# HOXC8, Homeobox protein Hox-C8, Homo sapiens [P31273]

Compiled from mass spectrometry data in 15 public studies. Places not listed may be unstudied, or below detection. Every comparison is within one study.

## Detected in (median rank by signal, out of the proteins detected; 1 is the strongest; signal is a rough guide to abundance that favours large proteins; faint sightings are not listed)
SW480 cells; #3200 of 8800 (2 studies, 3100 to 3300)
A2780 cells; #3900 of 7600 (2 studies, 3000 to 4800)
fibroblasts; #4800 of 7600 (1 study)
PSN1 cells; #5400 of 8900 (1 study)
HT-29 cells; #5800 of 9400 (2 studies, 5600 to 5900)

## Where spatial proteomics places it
nucleus; U2OS cells

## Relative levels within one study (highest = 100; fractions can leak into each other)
BT-549 cells 100, HCC2157 cells 30, SUM185PE cells 23, MDA-MB-453 cells 18, down to MDA-MB-468 cells 13

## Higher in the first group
chronic heat stress 39 °C for 1 day vs 37 °C, wild type — human HEK293T cells — 2.9× (n=3)
chronic heat stress 39 °C for 4 days vs 37 °C, wild type — human HEK293T cells — 2.7× (n=3)
chronic heat stress 39 °C for 1 day vs 37 °C, Hsp90α knockout — human HEK293T cells — 1.9× (n=3)
chronic heat stress 39 °C for 4 days vs 37 °C, Hsp90α knockout — human HEK293T cells — 2.1× (n=3)
chronic heat stress 39 °C for 4 days vs 37 °C, Hsp90β knockout — human HEK293T cells — 1.7× (n=3)

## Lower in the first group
vemurafenib (24 h) vs untreated — human A375 melanoma cells — 1.6× (n=3)
miR-34a vs negative control siRNA — human HEK293T cells — 1.7× (n=5)
abasic-modified miR-34a vs negative control siRNA — human HEK293T cells — 1.7× (n=5)
PRLX-93936 (500 nM, 10 h) vs DMSO — human PANC-1 pancreatic cancer cells — 2.4× (n=3)

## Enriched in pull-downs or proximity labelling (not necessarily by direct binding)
GFP-NRBP1 pull-down vs wild-type cells (no GFP), untreated — anti-GFP pull-downs from human HEK293 cells — quantified only in GFP-NRBP1 untreated (n=5, technical repeats)
GFP-NRBP1 pull-down vs wild-type cells (no GFP), both treated with 0.5 M sorbitol for 30 min — anti-GFP pull-downs from human HEK293 cells — 2.6× (n=5, technical repeats)

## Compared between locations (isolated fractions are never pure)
HLE cells vs PH5CH hepatocytes — Homo sapiens — quantified only in HLE (n=3)